== MYO1F Unconventional myosin-If in Homo sapiens ==

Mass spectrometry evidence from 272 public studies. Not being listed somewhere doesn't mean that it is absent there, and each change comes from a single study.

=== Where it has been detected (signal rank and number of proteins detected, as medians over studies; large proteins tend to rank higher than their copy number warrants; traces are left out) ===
- 3D bone model — no. 96 of 3300 (1 study)
- monocytes (Homo sapiens with Zika virus) — no. 160 of 2800 (1 study)
- TEX cells — no. 240 of 6800 (1 study)
- pleura — no. 240 of 5500 (1 study)
- neutrophils — no. 180 of 3100 (4 studies, 93 to 280)
- blood neutrophils — no. 200 of 3500 (10 studies, middle half 110 to 260)
- metastatic pancreatic ductal adenocarcinoma tumor — no. 320 of 7000 (1 study)
- intermediate monocytes — no. 250 of 4100 (1 study)
- low-density neutrophils — no. 230 of 3200 (1 study)
- monocytes — no. 230 of 2900 (4 studies, 170 to 270)
- CD4+CCR6+ T cells — no. 320 of 5000 (1 study)
- SKM-1 cells — no. 370 of 6000 (1 study)
- iPSC-derived microglia — no. 360 of 4800 (4 studies, 54 to 620)
- NB4 cells — no. 420 of 4900 (2 studies, 100 to 730)
- peripheral blood mononuclear cells — no. 460 of 5900 (5 studies, 190 to 2400)
- ML-2 cells — no. 500 of 5800 (1 study)
- AML blasts — no. 500 of 5800 (2 studies, 470 to 520)
- THP-1 macrophages (Homo sapiens with Vaccinia virus) — no. 560 of 7200 (1 study)
- OCI-AML2 cells — no. 490 of 5200 (2 studies, 440 to 540)
- THP-1 cells (Homo sapiens with Semliki Forest virus) — no. 530 of 4900 (1 study)
- peripheral blood AML blasts — no. 600 of 5500 (1 study)
- macrophages — no. 490 of 3600 (2 studies, 270 to 710)
- peripheral blood leukemia cells — no. 610 of 5600 (3 studies, 540 to 780)
- gingival crevicular fluid (Homo sapiens with microbial community) — no. 410 of 2500 (1 study)
- Mono-Mac-6 cells — no. 650 of 6000 (1 study)
- EOL-1 cells — no. 650 of 5900 (1 study)
- vertebra — no. 640 of 5700 (1 study)
- memory T cells — no. 640 of 5500 (1 study)
- OCI-AML5 cells — no. 660 of 5900 (1 study)
- KBM-7 cells — no. 770 of 7500 (1 study)
- monocyte-derived dendritic cells — no. 410 of 2100 (1 study)
- mature monocyte-derived dendritic cells — no. 560 of 3800 (1 study)
- THP-1 cells — no. 610 of 4400 (19 studies, middle half 500 to 830)
- monocyte-derived mature dendritic cells — no. 580 of 3900 (1 study)
- CD34+ hematopoietic stem/progenitor cells — no. 780 of 7000 (1 study)
- MM6 cells — no. 720 of 5900 (1 study)
- iPSC-derived macrophages — no. 640 of 4500 (4 studies, 470 to 1200)
- monocyte-derived mature dendritic cells (Homo sapiens with Human alphaherpesvirus 2) — no. 600 of 3900 (1 study)
- monocyte-derived macrophages — no. 610 of 3900 (10 studies, middle half 370 to 740)
- microglia — no. 830 of 7200 (1 study)
- UT-7 cells — no. 750 of 5900 (1 study)
- activated CD4+ T cells — no. 580 of 3400 (1 study)
- leukocytes — no. 300 of 880 (1 study)
- MV4-11 cells — no. 800 of 6300 (6 studies, 540 to 2600)
- regulatory T cells — no. 560 of 3100 (1 study)
- U1 cells (Homo sapiens with Human immunodeficiency virus 1) — no. 820 of 6400 (1 study)
- monocyte-derived mature dendritic cells (Homo sapiens with Human alphaherpesvirus 1) — no. 640 of 3900 (1 study)
- pelvis — no. 780 of 5400 (1 study)
- THP-1 macrophages — no. 610 of 3200 (11 studies, middle half 350 to 750)
- mature monocyte-derived dendritic cells (Homo sapiens with human herpesvirus 1) — no. 670 of 3800 (1 study)
- SIG-M5 cells — no. 840 of 5800 (1 study)
- PL-21 cells — no. 840 of 5700 (1 study)
- vertebra bone marrow — no. 830 of 5400 (1 study)
- U937 cells — no. 840 of 5400 (6 studies, 390 to 1800)
- pelvis bone marrow — no. 860 of 5500 (1 study)
- CD3+ T cells — no. 650 of 3100 (1 study)
- PLB-985 cells — no. 980 of 5900 (1 study)
- MOLM-13 cells — no. 980 of 5800 (3 studies, 610 to 3600)
- mature monocyte-derived dendritic cells (Homo sapiens with human herpesvirus 2) — no. 790 of 3800 (1 study)
- uterine fluid — no. 650 of 2400 (1 study)
- sonicate fluid — no. 700 of 2700 (1 study)
- THP-1 cells (Homo sapiens with Mycobacterium marinum) — no. 760 of 3100 (1 study)
- acute myeloid leukemia cells — no. 900 of 4300 (1 study)
- SEM cells — no. 1300 of 8100 (1 study)
- nasal mucosa — no. 880 of 4000 (1 study)
- SET-2 cells — no. 1100 of 5900 (1 study)
- carotid atherosclerotic plaque — no. 940 of 4400 (1 study)
- CD8+ T cells — no. 690 of 2400 (2 studies, 610 to 760)
- KG-1 cells — no. 1100 of 6000 (1 study)
- circulating osteoprogenitor cells — no. 790 of 2900 (1 study)
- skull — no. 960 of 4200 (2 studies, 880 to 1000)
- bone marrow leukemic blasts — no. 710 of 2200 (1 study)
- OCI-AML3 cells — no. 1000 of 4300 (3 studies, 700 to 1200)
- thrombus — no. 730 of 2300 (1 study)
- CD4+ T cells — no. 1100 of 5300 (2 studies)
- HL-60 cells — no. 1000 of 4600 (6 studies, 610 to 1800)
- conventional CD4+ T cells — no. 840 of 3000 (1 study)
- intervertebral disc (Homo sapiens with Mycobacterium tuberculosis) — no. 600 of 1400 (1 study)
- CD8+ CAR-T cells — no. 1300 of 6400 (1 study)
- bone marrow — no. 1000 of 3800 (2 studies, 750 to 1300)
- AML cells — no. 1300 of 5800 (4 studies, 490 to 1700)
- Burkitt lymphoma tumor — no. 1200 of 4900 (1 study)
- spleen — no. 1000 of 3200 (1 study)
- T cells — no. 1100 of 3900 (6 studies, 620 to 2300)
- liver metastasis — no. 1500 of 7000 (1 study)
- epithelium overlying fibroblastic foci — no. 900 of 2500 (1 study)
- CD8+ T cell clones — no. 980 of 2800 (1 study)
- head and neck squamous cell carcinoma tumor — no. 1800 of 9200 (1 study)
- ME-1 cells — no. 1400 of 5800 (1 study)
- vertebral bone marrow — no. 520 of 760 (1 study)
- leukemic stem/progenitor cells — no. 1700 of 7800 (1 study)
- tumor-associated macrophages — no. 1300 of 4700 (2 studies, 330 to 2300)
- oral squamous cell carcinoma — no. 1300 of 4600 (1 study)
- pancreatic tumor — no. 1800 of 8200 (2 studies, 1100 to 2500)
- MCF10A cells — no. 1800 of 8300 (2 studies, 1600 to 2100)
- surgical drain fluid — no. 840 of 1700 (1 study)
- MUTZ-3 cells — no. 1300 of 4200 (1 study)
- induced regulatory T cells — no. 1200 of 3500 (1 study)
- synovial membrane — no. 1800 of 7000 (1 study)
- CD34+ bone marrow cells — no. 1400 of 4100 (1 study)
- bone marrow plasma cells — no. 1700 of 5900 (1 study)
- skin mast cells — no. 1200 of 2900 (1 study)
- OCI cells — no. 1200 of 2900 (1 study)
- melanoma — no. 1700 of 6100 (2 studies, 950 to 2500)
- adipose tissue mast cells — no. 1200 of 3000 (1 study)
- breast tumor — no. 1600 of 4900 (3 studies, 1200 to 2200)
- CD4+ CAR-T cells — no. 1600 of 5100 (1 study)
- drain fluid — no. 880 of 1500 (1 study)
- blood — no. 1300 of 3400 (1 study)
- Kasumi-1 cells — no. 1700 of 5200 (2 studies, 1300 to 2100)
- metastatic tumor — no. 1100 of 2100 (1 study)
- HMy2.C1R cells — no. 2000 of 7700 (1 study)
- B cells — no. 1300 of 2900 (3 studies, 960 to 1400)
- Calu-3 cells (Homo sapiens with Severe acute respiratory syndrome coronavirus 2) — no. 2100 of 7400 (1 study)
- skin-derived mast cells — no. 1500 of 4100 (1 study)
- mobilized peripheral blood CD34+ cells — no. 2300 of 8300 (1 study)
- bile duct — no. 1700 of 4600 (1 study)
- ileum — no. 1500 of 3500 (1 study)
- lung alveoli — no. 1000 of 1700 (1 study)
- colorectal tumor — no. 1700 of 4700 (4 studies, 1600 to 3300)
- urine — no. 1200 of 2300 (1 study)
- colon — no. 1800 of 4800 (3 studies, 520 to 3000)
- Calu-3 cells — no. 2200 of 7400 (1 study)
- craniopharyngioma — no. 1700 of 3600 (1 study)
- breast — no. 2400 of 6600 (2 studies, 1100 to 3600)
- hepatocytes — no. 2100 of 5100 (1 study)
- carotid artery — no. 1400 of 2200 (1 study)
- lung — no. 1600 of 3100 (5 studies, 930 to 1900)
- hepatic stellate cells — no. 2400 of 6400 (1 study)
- skull bone marrow — no. 2000 of 4300 (1 study)
- pancreatic stroma — no. 2200 of 5300 (1 study)
- mesenchymal stem cells — no. 2500 of 6900 (2 studies, 1600 to 3500)
- thyroid — no. 1400 of 2200 (1 study)
- chronic lymphocytic leukemia cells — no. 2000 of 4000 (2 studies, 1500 to 2400)
- ovarian tumor — no. 2600 of 7300 (3 studies, 2100 to 4700)
- luminal progenitor cells — no. 2400 of 5800 (1 study)
- peripheral blood leukocytes — no. 2000 of 4100 (1 study)
- meninges — no. 1800 of 3100 (1 study)
- urinary bladder — no. 2300 of 4600 (1 study)
- tonsil — no. 2400 of 5000 (1 study)
- Caco-2 cells (Homo sapiens with Severe acute respiratory syndrome coronavirus 2) — no. 3000 of 7400 (1 study)
- lung tumor — no. 2500 of 5100 (4 studies, 1300 to 4700)
- Caco-2 cells — no. 3000 of 7400 (1 study)
- RS4;11 cells — no. 2800 of 5800 (1 study)
- mitral valve — no. 2000 of 3000 (1 study)
- kidney — no. 2000 of 3000 (1 study)
- ovarian carcinoma — no. 2500 of 4400 (1 study)
- SD-1 cells — no. 2900 of 5700 (1 study)
- LOUCY cells — no. 2300 of 3600 (1 study)
- esophagus — no. 3000 of 5900 (2 studies, 2300 to 3700)
- liver — no. 2700 of 4800 (13 studies, middle half 1800 to 3200)
- exocrine pancreas parenchyma — no. 3000 of 5900 (1 study)
- tumor — no. 3200 of 6200 (1 study)
- myotubes — no. 2900 of 4800 (1 study)
- high-grade glioma — no. 2800 of 4600 (1 study)
- thyroid gland — no. 2600 of 4000 (1 study)
- OECM-1 cells — no. 3600 of 6700 (1 study)
- astrocytes — no. 3300 of 5600 (1 study)
- brain — no. 3700 of 6300 (1 study)
- HEK293T cells — no. 4000 of 7600 (2 studies, 2700 to 5400)
- HEL cells — no. 3500 of 5500 (1 study)
- astrocytes (Homo sapiens with Severe acute respiratory syndrome coronavirus 2) — no. 3500 of 5600 (1 study)
- adrenal gland — no. 4000 of 6900 (2 studies, 3400 to 4600)
- lymphoma cell lines — no. 4700 of 9100 (1 study)
- astrocytes (Homo sapiens with Human immunodeficiency virus 1 with Severe acute respiratory syndrome coronavirus 2) — no. 3700 of 5600 (1 study)
- HEL92.1.7 cells — no. 3800 of 5800 (1 study)
- cultured cancer cells — no. 4700 of 8300 (1 study)
- liver sinusoidal endothelial cells — no. 4300 of 6800 (1 study)
- thoracic aorta — no. 4300 of 6800 (1 study)
- pericytes — no. 4500 of 6500 (1 study)
- exocrine pancreas — no. 4600 of 6700 (1 study)
- SNU-C5 cells (Homo sapiens with Escherichia coli) — no. 6100 of 9100 (1 study)
- kidney tubular epithelial cells — no. 6400 of 9200 (1 study)

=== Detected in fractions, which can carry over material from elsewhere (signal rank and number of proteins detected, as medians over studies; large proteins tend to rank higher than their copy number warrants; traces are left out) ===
- primary NK cells, extracellular vesicles — no. 91 of 1700 (1 study)
- neutrophils, cytosol — no. 94 of 980 (2 studies, 67 to 120)
- MOLM-14 cells, extracellular vesicles — no. 180 of 2800 (1 study)
- PLB-985 cells, extracellular vesicles — no. 190 of 1500 (1 study)
- PLB-985 cells, extracellular vesicles (Homo sapiens with Aspergillus fumigatus) — no. 200 of 1500 (1 study)
- wound fluid, peptide fraction (<30 kDa filtrate) — no. 210 of 840 (1 study)
- saliva, extracellular vesicles — no. 250 of 1100 (1 study)
- ARH-77 cells, cell surface — no. 580 of 2500 (1 study)
- T47D cells, mitochondria — no. 600 of 2100 (1 study)
- metastatic melanoma tissue, extracellular vesicles — no. 1600 of 6000 (1 study)
- HEK293T cells, microsomes — no. 1700 of 5600 (1 study)

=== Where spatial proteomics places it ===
- cytosol — THP-1 cells

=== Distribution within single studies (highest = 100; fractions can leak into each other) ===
- haematopoietic and lymphoid cancer cell lines 100, thyroid cancer cells 41, pleura cancer cell lines 33, endometrium cancer cell lines 18, down to soft tissue cancer cell lines 8
- KOPN-8 cells cell surface 100, SEM cells cell surface 77, EBV B lymphoblastoid cells cell surface 26, BV-173 cells cell surface 20, down to TOM-1 cells cell surface 19
- SKM-1 cells 100, THP-1 cells 75, MM1 cells 74, MV4-11 cells 73, down to KG-1a cells 1
- TALL-104 cells 100, Kasumi-10 cells 54, CCRF-HSB-2 cells 44, KOPN-8 cells 37, down to Jurkat cells 6
- stromal vascular fraction 100, white adipose tissue 28
- NOMO-1 cells 100, MOLM-16 cells 32, K562 cells 4
- fractions of HEK293T cells: SEC61b-positive ER membrane vesicles 100, microsomes 45, whole 19

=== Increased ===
- gefitinib (48 h) vs untreated, both with control siRNA [human A431 epidermoid carcinoma cells]: 1.3x (n=3)
- TGS1 knockdown vs control shRNA [human acute myeloid leukaemia cells]: 1.6x (n=3)
- 7 days storage vs immediate processing, citrate tube [large extracellular vesicles isolated from blood plasma of healthy adults]: 84x (n=3)
- COVID-19 patients vs healthy controls [high-abundance-protein-depleted serum from adult humans]: 1.7x (n=7)
- colon tumour vs non-tumour mucosa [extracellular vesicles isolated from the interstitium of human colon tissue]: 1.6x (n=10)
- Torin plus ATR inhibitor vs Torin alone [cultured human cells (FamC set)]: 1.5x (n=4)
- toxic epidermal necrolysis vs healthy skin [pan-cytokeratin-positive keratinocytes laser-microdissected from FFPE skin biopsies of people]: quantified only in TEN (n=5)
- 14 days on 2D polystyrene vs day 0 [CD34-positive hematopoietic stem cells from mobilized peripheral blood of healthy donors, expanded in vitro]: 2.1x (n=4)
- 14 days on 3D PDMS scaffolds vs day 0 [CD34-positive hematopoietic stem cells from mobilized peripheral blood of healthy donors, expanded in vitro]: 2x (n=4)
- ATRA (10 µM, 72 h) vs no ATRA, wild type [human HL-60 cells]: 2.7x (n=2)
- sodium butyrate (0.5 mM, 5 days) vs undifferentiated [human HL-60 clone 15 cells]: 1.5x (n=4)
- Crohn's disease vs healthy control [intestinal biopsies (ileum or colon) from newly diagnosed, treatment-naive patients and healthy controls]: 2x (n=67)
- IGF1 supplementation vs none, day 5 of differentiation [primary human myotubes differentiated in culture from skeletal muscle myoblasts in serum-free medium]: 1.9x (n=4)
- pancreatic ductal adenocarcinoma vs normal [formalin-fixed paraffin-embedded pancreas tissue from people]: 5.2x (n=9)
- CTCF degradation by IAA (48 h) vs untreated [human SEM B-cell acute lymphoblastic leukemia cells carrying an auxin-inducible degron on CTCF]: 1.4x (n=3)
- 2 days after wounding vs 1 day after wounding [full-thickness skin biopsies from leg wounds of healthy older adults]: 1.9x (n=14)
- 7 days after wounding vs 1 day after wounding [full-thickness skin biopsies from leg wounds of healthy older adults]: 1.6x (n=14)
- periprosthetic joint infection vs non-infectious arthroplasty failure [sonicate fluid from arthroplasty components removed at revision surgery from people]: 5.3x (n=24)
- PMA (24 h) vs untreated, in CAPN2 knockout cells [human CAPN2-knockout THP-1 cells]: 2.1x (n=4)
- TNF plus cycloheximide (4 h) vs before treatment [culture supernatant of human THP-1 cells]: 1.9x (n=4)
- MVA infection (12 h) vs mock-infected (12 h) [PMA-differentiated human THP-1 macrophages]: 1.3x (n=2)
- DON vs untreated [human U1 promonocytic cells latently infected with HIV-1]: 1.3x (n=3)
- DON vs untreated [human U937 promonocytic cells]: 1.4x (n=3)
- DON plus prostratin vs untreated [human U937 promonocytic cells]: 1.4x (n=3)

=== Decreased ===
- gemcitabine (20 nM, 24 h) vs untreated [human A375 melanoma cells]: 1.6x (n=3)
- vemurafenib (24 h) vs untreated [human A375 melanoma cells]: 1.8x (n=3)
- adrenocortical tumour vs normal adrenal tissue [adrenal gland tissue from children]: 1.5x (n=32)
- HIV-1 and SARS-CoV-2 co-infection vs mock [primary human brain astrocytes cultured from healthy cortical tissue]: 1.3x (n=3)
- EBV infection (2 days) vs uninfected [primary B cells isolated from human peripheral blood and cultured]: 2x (n=3)
- EBV infection (4 days) vs uninfected [primary B cells isolated from human peripheral blood and cultured]: 2.8x (n=3)
- EBV infection (7 days) vs uninfected [primary B cells isolated from human peripheral blood and cultured]: 3.3x (n=3)
- EBV infection (14 days) vs uninfected [primary B cells isolated from human peripheral blood and cultured]: 4.4x (n=3)
- EBV infection (28 days) vs uninfected [primary B cells isolated from human peripheral blood and cultured]: 5.3x (n=3)
- ML-792 (SUMOi) vs DMSO, 24 h after induction [chromatin fraction of human BLaER1 cells]: 1.9x (n=3)
- ARDS vs healthy control [sorted CD14++CD16- classical blood monocytes of adults]: 1.8x (n=4)
- 120 days of differentiation vs undifferentiated stem cells [human neocortex-derived neuroepithelial stem cell cultures]: 1.7x (n=2)
- rosiglitazone vs solvent control [adipocytes differentiated in culture from stromal vascular fraction cells of human subcutaneous adipose tissue]: 1.6x (n=7)
- imatinib-resistant ImR vs parental K562, both drug-free [human K562 chronic myeloid leukemia cells and their imatinib-resistant derivative ImR]: 2.1x (n=4)
- hepatocellular carcinoma vs intrahepatic cholangiocarcinoma on normal liver [fresh-frozen tumour tissue from patients with liver or bile duct cancers]: 4.5x (n=6)
- M1 macrophages vs monocytes [monocyte-derived myeloid cells from healthy human blood donors vs monocytes from healthy human blood donors]: 1.8x (n=3)
- M2 macrophages vs monocytes [monocyte-derived myeloid cells from healthy human blood donors vs monocytes from healthy human blood donors]: 2x (n=3)
- IFN-γ (48 h) vs no IFN-γ, both with PTP4A1 siRNA [human NCI-H1944 lung adenocarcinoma cells]: 1.7x (n=3)
- JNJ-64619178 plus indisulam (96 h) vs DMSO [human PSN1 pancreatic cancer cells]: 2x (n=8)
- chronic vs acute stimulation at day 6 [in vitro stimulated primary human T cells]: 5.3x (n=3)
- chronic vs acute stimulation at day 8 [in vitro stimulated primary human T cells]: 13x (n=3)

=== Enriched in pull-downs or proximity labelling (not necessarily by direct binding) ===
- anti-USP15 IP vs IgG IP, both after mitomycin C [immunoprecipitates from human MV4-11 acute myeloid leukemia cells]: 4.8x (n=3)
- poly(I:C) vs poly(C) [nucleic acid affinity pull-downs from lysates of human THP-1 cells]: 4.2x (n=4)

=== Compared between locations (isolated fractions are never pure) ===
- immune-enriched vs tumor-enriched cellular neighborhood [archival FFPE triple-negative breast cancer tissue, laser-microdissected cellular neighborhoods]: 13x higher (n=4)
- MAIT cells vs non-MAIT CD3+ T cells [FACS-sorted T cell populations from peripheral blood of healthy adult volunteers]: 4.1x higher (n=3)
- MAIT cells vs non-MAIT CD8+ T cells [FACS-sorted T cell populations from peripheral blood of healthy adult volunteers]: 2.9x higher (n=3)
- nucleus vs cytosol, resting cells [Homo sapiens CD4+ T cells]: 3.8x lower (n=3)
- membrane/organelle fraction vs cytosol, resting cells [Homo sapiens CD4+ T cells]: 3.7x lower (n=3)
- CD8+ T cells vs B cells [Homo sapiens]: 3x higher (n=4)
- microsomes vs cell lysate [human HEK293T cells expressing cleavable epitope-tagged SEC61b]: 2.1x higher (n=3)
- 100,000 g pellet vs 10,000 g pellet [extracellular vesicles from conditioned medium of human Jurkat cells]: 3.6x higher (n=3)
- low-density vs normal-density neutrophils, both from G-CSF-treated donors [Homo sapiens]: 1.9x lower (n=6)
- low-density vs normal-density neutrophils, both after surgery [Homo sapiens]: 1.7x lower (n=4)
- monocytes vs CD8+ T cells [Homo sapiens]: 2.8x higher (n=4)
- RS4;11 B-ALL cells vs EBV B lymphoblastoid cells [Homo sapiens cell surface]: quantified only in EBV B cells (n=3)
- whole adipose tissue vs stromal vascular fraction [Homo sapiens]: 3.4x lower (n=7)

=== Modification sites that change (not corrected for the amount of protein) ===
- S1023 phosphorylation (O00160): lipid-tethered Siglec-9 glycopolypeptide vs vehicle, both with LPS for 5 min [CMAS knockout THP-1 macrophages stimulated with LPS]: 1.3x lower (n=3)